# Sus scrofa XP_005661680.1, histidine triad nucleotide-binding protein 1

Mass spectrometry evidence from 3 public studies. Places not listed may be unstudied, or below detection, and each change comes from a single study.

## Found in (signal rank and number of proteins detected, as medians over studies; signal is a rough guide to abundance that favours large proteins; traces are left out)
* muscle satellite cells [rank 350 of 2700 (1 study)]
* skeletal muscle (thigh) [rank 320 of 1700 (1 study)]
* skeletal muscle [rank 360 of 1800 (2 studies, 340 to 390)]
* biceps femoris muscle [rank 310 of 910 (1 study)]
* skeletal muscle (upper arm) [rank 450 of 1600 (1 study)]
* triceps brachii muscle [rank 420 of 950 (1 study)]
* heart [rank 670 of 1700 (1 study)]